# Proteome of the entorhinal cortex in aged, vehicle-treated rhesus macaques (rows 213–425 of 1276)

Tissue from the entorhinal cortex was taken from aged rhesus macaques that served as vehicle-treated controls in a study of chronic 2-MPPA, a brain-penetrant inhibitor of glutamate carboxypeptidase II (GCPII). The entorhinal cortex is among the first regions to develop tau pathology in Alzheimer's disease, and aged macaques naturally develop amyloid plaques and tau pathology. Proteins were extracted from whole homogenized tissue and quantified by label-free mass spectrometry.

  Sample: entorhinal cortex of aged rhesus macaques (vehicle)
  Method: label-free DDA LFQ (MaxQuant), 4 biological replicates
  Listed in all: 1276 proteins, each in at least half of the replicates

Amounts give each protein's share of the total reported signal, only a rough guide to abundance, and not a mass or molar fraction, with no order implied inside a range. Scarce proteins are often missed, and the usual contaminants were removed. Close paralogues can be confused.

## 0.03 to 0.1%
4-aminobutyrate aminotransferase, mitochondrial (ABAT); palmitoyl-CoA hydrolase (ACOT7); Actin related protein 1A (ACTR1A); Adducin 1 (ADD1); Adducin 2 (ADD2); ADIRF; Adenosylhomocysteinase like 1 (AHCYL1); Adenylate kinase 1 (AK1); Aldo-keto reductase family 1 member A1 (AKR1A1); aldose reductase (AKR1B1); Aldo-keto reductase family 1 member D1 (AKR1D1); Succinate-semialdehyde dehydrogenase (ALDH5A1); Acidic leucine-rich nuclear phosphoprotein 32 family member (ANP32A); Annexin (ANXA1); AP-2 complex subunit alpha (AP2A1); AP-2 complex subunit alpha (AP2A2); AP-2 complex subunit sigma (AP2S1); Apolipoprotein A-I (APOA1); Actin-related protein 2/3 complex subunit 5 (ARPC5L); Calcium-transporting ATPase (ATP2B2); Calcium-transporting ATPase (ATP2B4); ATPase inhibitor, mitochondrial (ATP5IF1); ATP synthase membrane subunit g (ATP5MG); V-type proton ATPase subunit a (ATP6V0A1); V-type proton ATPase subunit C (ATP6V1C1).
V-type proton ATPase subunit G 2 (ATP6V1G2); V-type proton ATPase subunit H (ATP6V1H); Brevican core protein (BCAN); B-cell receptor-associated protein (BCAP31); Complement component 1 Q subcomponent-binding protein, mitochondrial (C1QBP); Carbonic anhydrase (CA2); Cell adhesion molecule 2 (CADM2); Calreticulin (CALR); CaM kinase-like vesicle-associated protein (CAMKV); Cullin associated and neddylation dissociated 1 (CAND1); Calnexin (CANX); Adenylyl cyclase-associated protein (CAP1); Adenylyl cyclase-associated protein (CAP2); F-actin-capping protein subunit alpha (CAPZA2); F-actin-capping protein subunit beta (CAPZB); CD81 antigen (CD81); Clathrin light chain (CLTA); Clathrin light chain (CLTB); CB1 cannabinoid receptor-interacting protein 1 (CNRIP1); Contactin-1 (CNTN1); Coronin (CORO1A); COX5B; Cytochrome c oxidase subunit 6C (COX6C); Cytochrome c oxidase subunit 7A2, mitochondrial (COX7A2); Complexin-1 (CPLX1).
Exportin-2 (CSE1L); Cysteine and glycine-rich protein 1 (CSRP1); Cystatin-C (CST3); Src substrate cortactin (CTTN); Acetyl-CoA acetyltransferase, mitochondrial (CUL5); CYFIP related Rac1 interactor B (CYRIB); Acyl-CoA-binding protein (DBI); 2,4-dienoyl-CoA reductase [(3E)-enoyl-CoA-producing], mitochondrial (DECR1); Acetyltransferase component of pyruvate dehydrogenase complex (DLAT); Dihydrolipoyl dehydrogenase (DLD); Dihydrolipoyllysine-residue succinyltransferase component of 2-oxoglutarate dehydrogenase complex, mitochondrial (DLST); Dynamin-1-like protein (DNM1L); Dihydropyrimidinase-related protein 4 (DPYSL4); Dihydropyrimidinase-related protein 5 (DPYSL5); Cytoplasmic dynein 1 heavy chain 1 (DYNC1H1); Dynein light intermediate chain (DYNC1LI2); Dynein light chain (DYNLL2); Elongation factor 1-gamma (EEF1G); EH domain containing 3 (EHD3); RNA helicase (EIF4A2); Eukaryotic translation initiation factor 4H (EIF4H); Erythrocyte membrane protein band 4.1 like 3 (EPB41L3); Fatty acid binding protein 3 (FABP3); Fumarate hydratase, mitochondrial (FH); Glutamine amidotransferase class 1 domain containing 3 (GATD3).
Ganglioside-induced differentiation-associated protein 1 (GDAP1); Rab GDP dissociation inhibitor (GDI2); glutaminase (GLS); Guanine nucleotide-binding protein G(i) subunit alpha-2 (GNAI2); Glycoprotein M6B (GPM6B); Gelsolin (GSN); Histone H3 (H3-4); Haloacid dehalogenase-like hydrolase domain-containing protein 2 (HDHD2); Heterogeneous nuclear ribonucleoprotein A1 (HNRNPA1); Heterogeneous nuclear ribonucleoproteins A2/B1 (HNRNPA2B1); Heterogeneous nuclear ribonucleoprotein D0 (HNRNPD); Heterogeneous nuclear ribonucleoprotein K (HNRNPK); Neuron-specific calcium-binding protein hippocalcin (HPCA); Hippocalcin-like protein 1 (HPCAL1); 3-hydroxyacyl-CoA dehydrogenase type-2 (HSD17B10); Endoplasmin (HSP90B1); Heat shock 70 kDa protein 12A (HSPA12A); Endoplasmic reticulum chaperone BIP (HSPA5); Stress-70 protein, mitochondrial (HSPA9); Heat shock protein beta-1 (HSPB1); Heat shock protein 105 kDa (HSPH1); Isocitrate dehydrogenase [NAD] subunit, mitochondrial (IDH3B); Cathepsin D (IFITM10); Small ubiquitin-related modifier 2 (JPT1); Glutathione S-transferase LANCL1 (LANCL1).
LanC-like protein 2 (LANCL2); LIM and SH3 domain protein 1 (LASP1); Ferritin (LOC699053); Microtubule associated protein 1A (MAP1A); Microtubule associated protein 1B (MAP1B); Microtubule associated protein 1 light chain 3 beta (MAP1LC3B); Dual specificity mitogen-activated protein kinase kinase 1 (MAP2K1); Microtubule associated protein 6 (MAP6); Microtubule-associated protein RP/EB family member 2 (MAPRE2); Microtubule-associated protein RP/EB family member 3 (MAPRE3); Myelin-oligodendrocyte glycoprotein (MOG); Myotrophin (MTPN); Myosin-10 (MYH10); Neurochondrin (NCDN); Protein NDRG4 (NDRG4); NADH dehydrogenase [ubiquinone] 1 alpha subcomplex subunit 10, mitochondrial (NDUFA10); NADH dehydrogenase [ubiquinone] 1 alpha subcomplex subunit 2 (NDUFA2); Cytochrome c oxidase subunit NDUFA4 (NDUFA4); NADH dehydrogenase [ubiquinone] 1 alpha subcomplex subunit 6 (NDUFA6); NADH dehydrogenase [ubiquinone] 1 alpha subcomplex subunit 8 (NDUFA8); NADH dehydrogenase [ubiquinone] 1 beta subcomplex subunit 10 (NDUFB10); NADH-ubiquinone oxidoreductase 75 kDa subunit, mitochondrial (NDUFS1); NADH dehydrogenase [ubiquinone] flavoprotein 2, mitochondrial (NDUFV2); Neurofascin (NFASC); Nipsnap homolog 1 (NIPSNAP1).
NAD(P) transhydrogenase, mitochondrial (NNT); Neuroplastin (NPTN); Neuronal cell adhesion molecule (NRCAM); 2-oxoglutarate dehydrogenase complex component E1 (OGDH); Protein disulfide-isomerase (P4HB); Platelet-activating factor acetylhydrolase IB subunit alpha2 (PAFAH1B2); non-specific serine/threonine protein kinase (PAK1); Pterin-4-alpha-carbinolamine dehydratase (PCBD1); Pyruvate dehydrogenase E1 component subunit alpha (PDHA1); Pyruvate dehydrogenase E1 component subunit beta (PDHB); Protein disulfide-isomerase (PDIA3); Pyridoxal kinase (PDXK); ATP-dependent 6-phosphofructokinase (PFKL); ATP-dependent 6-phosphofructokinase (PFKP); Profilin (PFN1); Prohibitin (PHB2); PHD finger protein 24 (PHF24); Phytanoyl-CoA 2-hydroxylase interacting protein like (PHYHIPL); Peptidyl-prolyl cis-trans isomerase (PIN1); 1-phosphatidylinositol 4,5-bisphosphate phosphodiesterase (PLCB1); Serine/threonine-protein phosphatase (PPP2CB); Protein phosphatase 3 regulatory subunit B, alpha (PPP3R1); cAMP-dependent protein kinase type II-alpha regulatory subunit (PRKAR2A); Protein kinase cAMP-dependent type II regulatory subunit beta (PRKAR2B); Protein kinase C (PRKCG).
Phosphoserine aminotransferase (PSAT1); Pleckstrin and Sec7 domain containing 3 (PSD3); Prostaglandin E synthase 2 (PTGES2); Receptor-type tyrosine-protein phosphatase zeta (PTPRZ1); Alpha-1,4 glucan phosphorylase (PYGB); Alpha-1,4 glucan phosphorylase (PYGM); small monomeric GTPase (RAB10); small monomeric GTPase (RAB11B); small monomeric GTPase (RAB1A); RAB2A, member RAS onco family (RAB2A); Ras-related protein Rab-3 (RAB3C); Ras-related protein Rab-7a (RAB7A); small monomeric GTPase (RALA); GTP-binding nuclear protein Ran (RAN); small monomeric GTPase (RAP1B); Receptor expression-enhancing protein (REEP5); Ras homolog family member A (RHOA); Reticulon (RTN1); Reticulon (RTN4); Secretory carrier-associated membrane protein (SCAMP1); Secernin 1 (SCRN1); Methanethiol oxidase (SELENBP1); Septin (SEPTIN2); Neuronal-specific septin-3 (SEPTIN3); Septin 5 (SEPTIN5).
Septin (SEPTIN6); Septin (SEPTIN8); Alpha-1-antitrypsin (SERPINA1); NAD-dependent protein deacetylase (SIRT2); Vesicular glutamate transporter 1 (SLC17A7); Calcium-binding mitochondrial carrier protein Aralar1 (SLC25A12); ADP/ATP translocase (SLC25A43); Solute carrier family 2, facilitated glucose transporter member 3 (SLC2A3); Amino acid transporter heavy chain SLC3A2 (SLC3A2); Choline transporter-like protein (SLC44A2); Anion exchange protein (SLC4A4); Transporter (SLC6A1); Spectrin alpha chain, non-erythrocytic 1 (SPTAN1); Spectrin beta chain (SPTBN1); Sorcin (SRI); Hsc70-interacting protein (ST13); Stress-induced-phosphoprotein 1 (STIP1); Syntaxin-7 (STX7); Succinate--CoA ligase [ADP-forming] subunit beta, mitochondrial (SUCLA2); Succinate--CoA ligase [ADP/GDP-forming] subunit alpha, mitochondrial (SUCLG1); Synaptic vesicle glycoprotein 2A (SV2A); Synaptic vesicle glycoprotein 2B (SV2B); Synaptogyrin (SYNGR3); Synaptojanin-1 (SYNJ1); Synaptotagmin (SYT2).
Transgelin (TAGLN); Transgelin-3 (TAGLN3); Ubiquitin-like protein NEDD8 (TINF2); Tenascin-R (TNR); Translationally-controlled tumor protein (TPT1); E2 ubiquitin-conjugating enzyme (UBE2D1); Ubiquitin conjugating enzyme E2 V2 (UBE2V2); Cytochrome b-c1 complex subunit 8 (UQCRQ); Ubiquitin carboxyl-terminal hydrolase (USP5); VAMP associated protein B and C (VAPB); Non-selective voltage-gated ion channel VDAC3 (VDAC3); WD repeat-containing protein 1 (WDR1); WD repeat-containing protein 7 (WDR7).